## FGF1 (Fibroblast growth factor 1), Homo sapiens [P05230]

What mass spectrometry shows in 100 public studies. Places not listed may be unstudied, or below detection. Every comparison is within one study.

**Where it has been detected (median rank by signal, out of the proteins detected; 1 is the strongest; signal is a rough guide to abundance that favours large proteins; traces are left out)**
• brain [#600 of 4700 (3 studies, 550 to 2300)]
• glomeruli [#610 of 3800 (2 studies, 440 to 780)]
• glomerulus [#480 of 1800 (5 studies, 160 to 610)]
• medulla oblongata [#650 of 2900 (1 study)]
• motor cortex [#690 of 3000 (1 study)]
• substantia nigra [#980 of 5000 (2 studies, 580 to 1400)]
• brainstem [#880 of 4000 (1 study)]
• white matter [#720 of 2600 (5 studies, 410 to 3200)]
• glioblastoma [#1200 of 6400 (3 studies, 1100 to 4700)]
• articular chondrocytes [#1300 of 7200 (1 study)]
• sural nerve [#500 of 920 (1 study)]
• differentiated neural progenitor cells [#1400 of 5900 (1 study)]
• trigeminal ganglion [#1000 of 2300 (1 study)]
• hippocampus [#1500 of 4800 (3 studies, 1400 to 1900)]
• cerebellum [#1500 of 3700 (2 studies, 1300 to 1600)]
• skin tumor [#1900 of 6500 (1 study)]
• parietal cortex [#1500 of 3700 (1 study)]
• blastocyst [#1800 of 5800 (1 study)]
• frontal cortex [#1600 of 3900 (4 studies, 990 to 2000)]
• cartilage chondrocytes [#1400 of 3100 (1 study)]
• cerebral cortex [#1900 of 5500 (5 studies, 950 to 3300)]
• high-grade glioma [#1500 of 3500 (2 studies, 1100 to 1900)]
• CA1 region of hippocampus [#2000 of 5300 (1 study)]
• meninges [#1400 of 2400 (1 study)]
• interventricular septum [#2200 of 5400 (1 study)]
• kidney [#2000 of 4500 (1 study)]
• entorhinal cortex [#2100 of 4800 (1 study)]
• ovarian carcinoma [#2100 of 4400 (1 study)]
• premotor cortex [#1900 of 3700 (1 study)]
• olfactory bulb [#1700 of 3000 (2 studies, 1600 to 1900)]
• temporal lobe [#1900 of 3800 (1 study)]
• right atrium [#2400 of 5200 (2 studies, 2300 to 2500)]
• perirhinal cortex [#2300 of 4900 (1 study)]
• left ventricle [#2400 of 5000 (3 studies, 2200 to 3800)]
• dentate gyrus [#2400 of 4900 (1 study)]
• cardiac organoids [#2800 of 6600 (1 study)]
• LGG275 astrocytoma cells [#2500 of 5300 (1 study)]
• heart left ventricle [#3000 of 6800 (2 studies, 2000 to 3900)]
• breast [#3100 of 7300 (1 study)]
• sensorimotor cortex [#2100 of 3200 (1 study)]
• middle temporal gyrus [#2200 of 3200 (1 study)]
• brown adipocytes [#2100 of 3100 (1 study)]
• heart [#2500 of 4200 (1 study)]
• left atrium [#2900 of 5300 (1 study)]
• myocardium [#3100 of 6000 (1 study)]
• prefrontal cortex [#3200 of 5100 (2 studies, 1000 to 5500)]
• temporal cortex [#3400 of 5300 (1 study)]
• U2OS cells [#4200 of 7500 (6 studies, 2100 to 5000)]
• DKFZ-BT40 cells [#3700 of 5600 (1 study)]
• dermal fibroblasts [#4200 of 7100 (2 studies, 3300 to 5000)]
• 2-cell embryo [#3900 of 6100 (1 study)]
• bone marrow mesenchymal stromal cells [#3900 of 5800 (1 study)]
• hippocampal graft (Homo sapiens with Mus musculus) [#4500 of 7600 (1 study)]
• BLM cells [#4700 of 7700 (1 study)]
• kidney tubular epithelial cells [#5800 of 9200 (1 study)]
• medulloblastoma [#5700 of 8200 (1 study)]
• medulloblastoma tumor [#5700 of 8300 (1 study)]

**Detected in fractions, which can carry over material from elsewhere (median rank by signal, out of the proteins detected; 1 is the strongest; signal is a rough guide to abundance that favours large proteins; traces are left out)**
• brain white matter, myelin [#920 of 4600 (1 study)]
• hippocampus, lysis buffer extract [#1300 of 4300 (1 study)]

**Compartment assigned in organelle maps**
• cytosol [U2OS cells]

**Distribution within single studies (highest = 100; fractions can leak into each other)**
• pleura cancer cell lines 100, thyroid cancer cells 33, soft tissue cancer cell lines 24
• SK-MEL-1 cells 100, SH-4 cells 5, RPMI-7951 cells 5, SK-MEL-3 cells 5, down to A375 cells 1

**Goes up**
• riboflavin-deficient vs 1 µM riboflavin medium, 96 h, in human A375 melanoma cells: 1.7× (n=5)
• osteogenic induction for 14 days vs growth medium (day 0), mock control cells, in human ASC/TERT1 adipose-derived mesenchymal stem cells carrying an empty vector: 6.8× (n=3)
• replicative senescence vs proliferative cells, in human IMR90 lung fibroblasts: 1.7× (n=4)
• replicative senescence vs proliferative, both treated with 8 uM Bortezomib for 4 h, in human IMR90 lung fibroblasts: 2× (n=4)
• ATG9A knockout vs sgGAL4 control, in human OVCAR-8 ovarian cancer cells: 1.9× (n=3)
• day 8 vs day 0 of neuronal induction, 2D culture, in human ReNcell neural stem cells differentiated into neurons: 5.4× (n=2)
• day 18 vs day 0 of neuronal induction, 2D culture, in human ReNcell neural stem cells differentiated into neurons: 9.9× (n=2)
• HFrEF with right ventricular dysfunction vs non-failing donor hearts, in right ventricular myocardium of human hearts: 1.7× (n=10)
• 10 µM TBBPA vs DMSO (4 days), in in vitro differentiated human SGBS adipocytes: 3.2× (n=4)
• 10 µM TCBPA vs DMSO (4 days), in in vitro differentiated human SGBS adipocytes: 3.5× (n=4)
• rosiglitazone vs DMSO (8 days), in in vitro differentiated human SGBS adipocytes: 2.8× (n=3)
• 10 µM TBBPA vs DMSO (8 days), in in vitro differentiated human SGBS adipocytes: 2.8× (n=4); this study has 3 more such comparisons
• early-onset Alzheimer's disease vs age-matched cognitively unimpaired younger controls, in post-mortem middle temporal lobe grey matter from human donors: 2.8× (n=11)
• late-onset Alzheimer's disease vs age-matched cognitively unimpaired older controls, in post-mortem middle temporal lobe grey matter from human donors: 2× (n=31)
• Nutlin-3a (24 h) vs DMSO, in parental cells, in human U2OS osteosarcoma cells: 1.8× (n=10)
• Nutlin-3a (24 h) vs DMSO, in RFX7 knock-out cells, in human U2OS osteosarcoma cells: 1.9× (n=10)

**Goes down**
• gefitinib (48 h) vs untreated, both with control siRNA, in human A431 epidermoid carcinoma cells: 1.5× (n=3)
• triple-negative breast tumor vs matched adjacent non-tumor tissue, in surgically resected breast tissue from patients with triple-negative breast cancer: 2.5× (n=9)
• Torin plus ATR inhibitor vs Torin alone, in cultured human cells (FamC set): 1.3× (n=4)
• Torin2 (24 h) vs DMSO, in human HMC3 microglial cells: 2.9× (n=3)
• RSL3 vs vehicle (DMSO), in human HT-1080 fibrosarcoma cells: 1.7× (n=3)
• JC polyomavirus infection (day 21) vs mock infection, in small extracellular vesicles from the supernatant of human iPSC-derived astrocytes: 2.1× (n=4)
• JC polyomavirus infection (day 28) vs mock infection, in small extracellular vesicles from the supernatant of human iPSC-derived astrocytes: 2.9× (n=4)
• CDS2 knockout vs control sgRNA, in human SK-MEL-2 melanoma cells: 2.7× (n=4)
• GPX1 shRNA knockdown vs non-targeting control shRNA, in human T-5H-FC#1 myxoid liposarcoma model cells transduced with lentiviral shRNA, grown as adherent monolayer cultures: 2.6× (n=3)
• TBXT-inhibiting DARPin D4 vs control DARPin E3_5, both with non-targeting sgRNA, in human UM-Chor1 chordoma cells expressing Cas9: 3.4× (n=3)
• TBXT-inhibiting DARPin D4 vs control DARPin E3_5, both with IGFBP3 knockout, in human UM-Chor1 chordoma cells expressing Cas9: 3.2× (n=3)
• severe obesity vs non-obese controls, in visceral abdominal adipose tissue of adults: 1.6× (n=16)

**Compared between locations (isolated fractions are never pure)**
• density fraction 7 (mitochondria-enriched EVs) vs fraction 4 (endo-lysosomal-enriched EVs), in extracellular vesicles isolated by density gradient from postmortem brain tissue of individuals with Alzheimer's disease: 1.6× lower (n=8)
• density fraction 8 vs fraction 1, in extracellular vesicles isolated by density gradient from postmortem brain tissue of individuals with Alzheimer's disease: 2.9× lower (n=5)
• isolated cerebral vessels vs bulk cortical tissue, in cortical brain tissue of healthy adult humans: 8.9× lower (n=4)
• CD44-negative GLAST-negative oligodendrocyte-like cells vs CD44-positive GLAST-positive astrocyte-like cells, in sorted cells of the IDH1-mutant astrocytoma-derived line LGG275 after growth factor withdrawal: 3.9× lower (n=3)
• white matter vs cortex in control brain, in laser-microdissected formalin-fixed post-mortem human brain tissue: 4.7× higher (n=3)